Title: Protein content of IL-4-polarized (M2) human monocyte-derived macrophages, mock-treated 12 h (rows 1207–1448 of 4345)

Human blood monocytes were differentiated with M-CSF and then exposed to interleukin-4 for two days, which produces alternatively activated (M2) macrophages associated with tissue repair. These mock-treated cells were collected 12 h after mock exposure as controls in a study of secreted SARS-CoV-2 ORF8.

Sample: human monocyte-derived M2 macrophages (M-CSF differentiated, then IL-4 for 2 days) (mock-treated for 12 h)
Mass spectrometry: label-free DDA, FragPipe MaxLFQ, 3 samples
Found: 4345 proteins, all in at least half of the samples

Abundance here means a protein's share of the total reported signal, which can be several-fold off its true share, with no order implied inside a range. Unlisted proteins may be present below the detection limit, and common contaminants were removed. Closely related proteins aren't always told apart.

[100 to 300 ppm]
ABHD10 (Palmitoyl-protein thioesterase ABHD10, mitochondrial) [Q9NUJ1]
ALYREF (THO complex subunit 4) [Q86V81]
ANXA7 (Annexin A7) [P20073]
ARFGAP3 (ADP-ribosylation factor GTPase-activating protein 3) [Q9NP61]
ARHGAP4 (Rho GTPase-activating protein 4) [P98171]
ARHGEF2 (Rho guanine nucleotide exchange factor 2) [Q92974]
ATP1B1 (Sodium/potassium-transporting ATPase subunit beta-1) [P05026]
ATP5F1E (ATP synthase F(1) complex subunit epsilon, mitochondrial) [P56381]
ATP5MJ (ATP synthase F(0) complex subunit j, mitochondrial) [P56378]
ATP6V1F (V-type proton ATPase subunit F) [Q16864]
CASP1 (Caspase-1) [P29466]
CMTM7 (CKLF-like MARVEL transmembrane domain-containing protein 7) [Q96FZ5]
CPNE3 (Copine-3) [O75131]
CSNK2B (Casein kinase II subunit beta) [P67870]
DNAJA1 (DnaJ homolog subfamily A member 1) [P31689]
DOCK2 (Dedicator of cytokinesis protein 2) [Q92608]
EIF3CL (Eukaryotic translation initiation factor 3 subunit C-like protein) [B5ME19]
EIF4A3 (Eukaryotic initiation factor 4A-III) [P38919]
EVI2B (Protein EVI2B) [P34910]
EXOC4 (Exocyst complex component 4) [Q96A65]
FCGR1A (High affinity immunoglobulin gamma Fc receptor I) [P12314]
FLNB (Filamin-B) [O75369]
GCN1 (Stalled ribosome sensor GCN1) [Q92616]
GLO1 (Lactoylglutathione lyase) [Q04760]
GLOD4 (Glyoxalase domain-containing protein 4) [Q9HC38]
GNAQ (Guanine nucleotide-binding protein G(q) subunit alpha) [P50148]
HINT1 (Adenosine 5'-monophosphoramidase HINT1) [P49773]
HK3 (Hexokinase-3) [P52790]
HMGCL (Hydroxymethylglutaryl-CoA lyase, mitochondrial) [P35914]
KDELR1 (ER lumen protein-retaining receptor 1) [P24390]
LILRB3 (Leukocyte immunoglobulin-like receptor subfamily B member 3) [O75022]
MFSD12 (Major facilitator superfamily domain-containing protein 12) [Q6NUT3]
NCSTN (Nicastrin) [Q92542]
NDUFA4 (Cytochrome c oxidase subunit NDUFA4) [O00483]
NSDHL (Sterol-4-alpha-carboxylate 3-dehydrogenase, decarboxylating) [Q15738]
OCIAD1 (OCIA domain-containing protein 1) [Q9NX40]
PIK3AP1 (Phosphoinositide 3-kinase adapter protein 1) [Q6ZUJ8]
PLCH1 (1-phosphatidylinositol 4,5-bisphosphate phosphodiesterase eta-1) [Q4KWH8]
PLS3 (Plastin-3) [P13797]
PRPF19 (Pre-mRNA-processing factor 19) [Q9UMS4]
PSMC3 (26S proteasome regulatory subunit 6A) [P17980]
PSMD13 (26S proteasome non-ATPase regulatory subunit 13) [Q9UNM6]
PYCARD (Apoptosis-associated speck-like protein containing a CARD) [Q9ULZ3]
RTCB (RNA-splicing ligase RtcB homolog) [Q9Y3I0]
RUFY1 (RUN and FYVE domain-containing protein 1) [Q96T51]
SCFD1 (Sec1 family domain-containing protein 1) [Q8WVM8]
SDF2L1 (Stromal cell-derived factor 2-like protein 1) [Q9HCN8]
SEC13 (Protein SEC13 homolog) [P55735]
SEC63 (Translocation protein SEC63 homolog) [Q9UGP8]
SF3A1 (Splicing factor 3A subunit 1) [Q15459]
SF3A3 (Splicing factor 3A subunit 3) [Q12874]
SGPL1 (Sphingosine-1-phosphate lyase 1) [O95470]
SNRPA (U1 small nuclear ribonucleoprotein A) [P09012]
SNX1 (Sorting nexin-1) [Q13596]
STK24 (Serine/threonine-protein kinase 24) [Q9Y6E0]
TMT1A (Thiol S-methyltransferase TMT1A) [Q9H8H3]
UAP1L1 (UDP-N-acetylhexosamine pyrophosphorylase-like protein 1) [Q3KQV9]
USP9X (Ubiquitin carboxyl-terminal hydrolase 9X) [Q93008]
WAS (Actin nucleation-promoting factor WAS) [P42768]
WDFY1 (WD repeat and FYVE domain-containing protein 1) [Q8IWB7]
YARS1 (Tyrosine--tRNA ligase, cytoplasmic) [P54577]

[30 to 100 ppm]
ABCF1 (ATP-binding cassette sub-family F member 1) [Q8NE71]
ACADS (Short-chain specific acyl-CoA dehydrogenase, mitochondrial) [P16219]
ACAT2 (Acetyl-CoA acetyltransferase, cytosolic) [Q9BWD1]
ACBD3 (Golgi resident protein GCP60) [Q9H3P7]
ACIN1 (Apoptotic chromatin condensation inducer in the nucleus) [Q9UKV3]
ACLY (ATP-citrate synthase) [P53396]
ACOT7 (Cytosolic acyl coenzyme A thioester hydrolase) [O00154]
ACP1 (Low molecular weight phosphotyrosine protein phosphatase) [P24666]
ACTG1 (Actin, cytoplasmic 2) [P63261]
ADAM10 (Disintegrin and metalloproteinase domain-containing protein 10) [O14672]
AFG3L2 (Mitochondrial inner membrane m-AAA protease component AFG3L2) [Q9Y4W6]
AGK (Acylglycerol kinase, mitochondrial) [Q53H12]
ALG2 (Alpha-1,3/1,6-mannosyltransferase ALG2) [Q9H553]
ANKFY1 (Rabankyrin-5) [Q9P2R3]
AP2B1 (AP-2 complex subunit beta) [P63010]
ARAP1 (Arf-GAP with Rho-GAP domain, ANK repeat and PH domain-containing protein 1) [Q96P48]
ARL8A (ADP-ribosylation factor-like protein 8A) [Q96BM9]
ATP6AP2 (Renin receptor) [O75787]
ATP6V0D2 (V-type proton ATPase subunit d 2) [Q8N8Y2]
AUP1 (Lipid droplet-regulating VLDL assembly factor AUP1) [Q9Y679]
AZU1 (Azurocidin) [P20160]
CAND1 (Cullin-associated NEDD8-dissociated protein 1) [Q86VP6]
CAPRIN1 (Caprin-1) [Q14444]
CCDC47 (PAT complex subunit CCDC47) [Q96A33]
CCDC93 (Coiled-coil domain-containing protein 93) [Q567U6]
CD300A (CMRF35-like molecule 8) [Q9UGN4]
CD40 (Tumor necrosis factor receptor superfamily member 5) [P25942]
CD48 (CD48 antigen) [P09326]
CDK5RAP3 (CDK5 regulatory subunit-associated protein 3) [Q96JB5]
CHID1 (Chitinase domain-containing protein 1) [Q9BWS9]
CKAP5 (Cytoskeleton-associated protein 5) [Q14008]
CMPK1 (UMP-CMP kinase) [P30085]
COPS6 (COP9 signalosome complex subunit 6) [Q7L5N1]
CORO7 (Coronin-7) [P57737]
CPSF6 (Cleavage and polyadenylation specificity factor subunit 6) [Q16630]
CYB561A3 (Lysosomal membrane ascorbate-dependent ferrireductase CYB561A3) [Q8NBI2]
CYBC1 (Cytochrome b-245 chaperone 1) [Q9BQA9]
DAB2 (Disabled homolog 2) [P98082]
DCTN1 (Dynactin subunit 1) [Q14203]
DDB1 (DNA damage-binding protein 1) [Q16531]
DDX1 (ATP-dependent RNA helicase DDX1) [Q92499]
DEK (Protein DEK) [P35659]
DERL1 (Derlin-1) [Q9BUN8]
DHRS1 (Dehydrogenase/reductase SDR family member 1) [Q96LJ7]
DHRS4 (Dehydrogenase/reductase SDR family member 4) [Q9BTZ2]
DHX15 (ATP-dependent RNA helicase DHX15) [O43143]
DIABLO (Diablo IAP-binding mitochondrial protein) [Q9NR28]
DNPEP (Aspartyl aminopeptidase) [Q9ULA0]
DPM1 (Dolichol-phosphate mannosyltransferase subunit 1) [O60762]
DPP3 (Dipeptidyl peptidase 3) [Q9NY33]
EFTUD2 (116 kDa U5 small nuclear ribonucleoprotein component) [Q15029]
EHD1 (EH domain-containing protein 1) [Q9H4M9]
EIF3F (Eukaryotic translation initiation factor 3 subunit F) [O00303]
EIF3H (Eukaryotic translation initiation factor 3 subunit H) [O15372]
EIF4H (Eukaryotic translation initiation factor 4H) [Q15056]
ELAVL1 (ELAV-like protein 1) [Q15717]
EML4 (Echinoderm microtubule-associated protein-like 4) [Q9HC35]
EPB41L2 (Band 4.1-like protein 2) [O43491]
ERBIN (Erbin) [Q96RT1]
ETHE1 (Persulfide dioxygenase ETHE1, mitochondrial) [O95571]
FAF2 (FAS-associated factor 2) [Q96CS3]
FAM162A (Protein FAM162A) [Q96A26]
FBL (rRNA 2'-O-methyltransferase fibrillarin) [P22087]
FGL2 (Fibroleukin) [Q14314]
FKBP3 (Peptidyl-prolyl cis-trans isomerase FKBP3) [Q00688]
FLOT1 (Flotillin-1) [O75955]
G3BP2 (Ras GTPase-activating protein-binding protein 2) [Q9UN86]
GALM (Galactose mutarotase) [Q96C23]
GATD3B (Putative glutamine amidotransferase-like class 1 domain-containing protein 3B, mitochondrial) [A0A0B4J2D5]
GFM1 (Elongation factor G, mitochondrial) [Q96RP9]
GGA2 (ADP-ribosylation factor-binding protein GGA2) [Q9UJY4]
GGH (Gamma-glutamyl hydrolase) [Q92820]
GOLGB1 (Golgin subfamily B member 1) [Q14789]
GORASP2 (Golgi reassembly-stacking protein 2) [Q9H8Y8]
GRHPR (Glyoxylate reductase/hydroxypyruvate reductase) [Q9UBQ7]
GSDME (Gasdermin-E) [O60443]
H1-10 (Histone H1.10) [Q92522]
H2AX (Histone H2AX) [P16104]
H6PD (GDH/6PGL endoplasmic bifunctional protein) [O95479]
HPCAL1 (Hippocalcin-like protein 1) [P37235]
HTATIP2 (Protein HTATIP2) [Q9BUP3]
IGF2R (Cation-independent mannose-6-phosphate receptor) [P11717]
IMPDH2 (Inosine-5'-monophosphate dehydrogenase 2) [P12268]
IST1 (IST1 homolog) [P53990]
ITGAV (Integrin alpha-V) [P06756]
LAIR1 (Leukocyte-associated immunoglobulin-like receptor 1) [Q6GTX8]
LETM1 (Mitochondrial proton/calcium exchanger protein) [O95202]
LILRA2 (Leukocyte immunoglobulin-like receptor subfamily A member 2) [Q8N149]
LILRB2 (Leukocyte immunoglobulin-like receptor subfamily B member 2) [Q8N423]
LMNB2 (Lamin-B2) [Q03252]
LPP (Lipoma-preferred partner) [Q93052]
LSM3 (U6 snRNA-associated Sm-like protein LSm3) [P62310]
LYN (Tyrosine-protein kinase Lyn) [P07948]
MAOA (Amine oxidase [flavin-containing] A) [P21397]
MCFD2 (Multiple coagulation factor deficiency protein 2) [Q8NI22]
MIF4GD (MIF4G domain-containing protein) [A9UHW6]
MOSPD2 (Motile sperm domain-containing protein 2) [Q8NHP6]
MPDU1 (Mannose-P-dolichol utilization defect 1 protein) [O75352]
MPP1 (55 kDa erythrocyte membrane protein) [Q00013]
MREG (Melanoregulin) [Q8N565]
MX1 (Interferon-induced GTP-binding protein Mx1) [P20591]
MYO1C (Unconventional myosin-Ic) [O00159]
NAGLU (Alpha-N-acetylglucosaminidase) [P54802]
NCF4 (Neutrophil cytosol factor 4) [Q15080]
NDUFS1 (NADH-ubiquinone oxidoreductase 75 kDa subunit, mitochondrial) [P28331]
NDUFS2 (NADH dehydrogenase [ubiquinone] iron-sulfur protein 2, mitochondrial) [O75306]
NPTN (Neuroplastin) [Q9Y639]
NT5C2 (Cytosolic purine 5'-nucleotidase) [P49902]
NUP93 (Nuclear pore complex protein Nup93) [Q8N1F7]
OPA1 (Dynamin-like GTPase OPA1, mitochondrial) [O60313]
OS9 (Protein OS-9) [Q13438]
P4HA1 (Prolyl 4-hydroxylase subunit alpha-1) [P13674]
PABPN1 (Polyadenylate-binding protein 2) [Q86U42]
PAFAH1B1 (Platelet-activating factor acetylhydrolase IB subunit beta) [P43034]
PAFAH1B2 (Platelet-activating factor acetylhydrolase IB subunit alpha2) [P68402]
PBDC1 (Protein PBDC1) [Q9BVG4]
PDCD6 (Programmed cell death protein 6) [O75340]
PDE12 (2',5'-phosphodiesterase 12) [Q6L8Q7]
PDPR (Pyruvate dehydrogenase phosphatase regulatory subunit, mitochondrial) [Q8NCN5]
PGLS (6-phosphogluconolactonase) [O95336]
PLCB2 (1-phosphatidylinositol 4,5-bisphosphate phosphodiesterase beta-2) [Q00722]
PLPP3 (Phospholipid phosphatase 3) [O14495]
PNP (Purine nucleoside phosphorylase) [P00491]
PPP1R18 (Phostensin) [Q6NYC8]
PRPF40A (Pre-mRNA-processing factor 40 homolog A) [O75400]
PSMB9 (Proteasome subunit beta type-9) [P28065]
PSMC6 (26S proteasome regulatory subunit 10B) [P62333]
PSMD7 (26S proteasome non-ATPase regulatory subunit 7) [P51665]
PSMD8 (26S proteasome non-ATPase regulatory subunit 8) [P48556]
PSTPIP1 (Proline-serine-threonine phosphatase-interacting protein 1) [O43586]
PYGB (Glycogen phosphorylase, brain form) [P11216]
RAB5A (Ras-related protein Rab-5A) [P20339]
RAB5B (Ras-related protein Rab-5B) [P61020]
RAB7B (Ras-related protein Rab-7b) [Q96AH8]
RBM14 (RNA-binding protein 14) [Q96PK6]
RBM39 (RNA-binding protein 39) [Q14498]
RBM8A (RNA-binding protein 8A) [Q9Y5S9]
RCC2 (Protein RCC2) [Q9P258]
RCN1 (Reticulocalbin-1) [Q15293]
RHEB (GTP-binding protein Rheb) [Q15382]
RNF13 (E3 ubiquitin-protein ligase RNF13) [O43567]
RRAGA (Ras-related GTP-binding protein A) [Q7L523]
RRAGC (Ras-related GTP-binding protein C) [Q9HB90]
RSL1D1 (Ribosomal L1 domain-containing protein 1) [O76021]
SAR1B (Small COPII coat GTPase SAR1B) [Q9Y6B6]
SEC23A (Protein transport protein Sec23A) [Q15436]
SELENOF (Selenoprotein F) [O60613]
SF1 (Splicing factor 1) [Q15637]
SF3B1 (Splicing factor 3B subunit 1) [O75533]
SF3B2 (Splicing factor 3B subunit 2) [Q13435]
SF3B3 (Splicing factor 3B subunit 3) [Q15393]
SGPP1 (Sphingosine-1-phosphate phosphatase 1) [Q9BX95]
SHTN1 (Shootin-1) [A0MZ66]
SIDT2 (SID1 transmembrane family member 2) [Q8NBJ9]
SLAMF7 (SLAM family member 7) [Q9NQ25]
SLC29A1 (Equilibrative nucleoside transporter 1) [Q99808]
SLC39A7 (Zinc transporter SLC39A7) [Q92504]
SLC67A1 (Solute carrier family 67 member A1) [Q96BI1]
SMARCC2 (SWI/SNF complex subunit SMARCC2) [Q8TAQ2]
SMS (Spermine synthase) [P52788]
SNX6 (Sorting nexin-6) [Q9UNH7]
SOD1 (Superoxide dismutase [Cu-Zn]) [P00441]
SON (Protein SON) [P18583]
SPPL2A (Signal peptide peptidase-like 2A) [Q8TCT8]
SRPRB (Signal recognition particle receptor subunit beta) [Q9Y5M8]
STXBP3 (Syntaxin-binding protein 3) [O00186]
SUCLG2 (Succinate--CoA ligase [GDP-forming] subunit beta, mitochondrial) [Q96I99]
SWAP70 (Switch-associated protein 70) [Q9UH65]
TACC1 (Transforming acidic coiled-coil-containing protein 1) [O75410]
TOMM22 (Mitochondrial import receptor subunit TOM22 homolog) [Q9NS69]
TOMM70 (Mitochondrial import receptor subunit TOM70) [O94826]
TRAPPC3 (Trafficking protein particle complex subunit 3) [O43617]
TREM2 (Triggering receptor expressed on myeloid cells 2) [Q9NZC2]
TRIM47 (E3 ubiquitin-protein ligase TRIM47) [Q96LD4]
TXNL1 (Thioredoxin-like protein 1) [O43396]
UROD (Uroporphyrinogen decarboxylase) [P06132]
USO1 (General vesicular transport factor p115) [O60763]
USP14 (Ubiquitin carboxyl-terminal hydrolase 14) [P54578]
VMA12 (Vacuolar ATPase assembly protein VMA12) [Q8N511]
VMA21 (Vacuolar ATPase assembly integral membrane protein VMA21) [Q3ZAQ7]
WIPF1 (WAS/WASL-interacting protein family member 1) [O43516]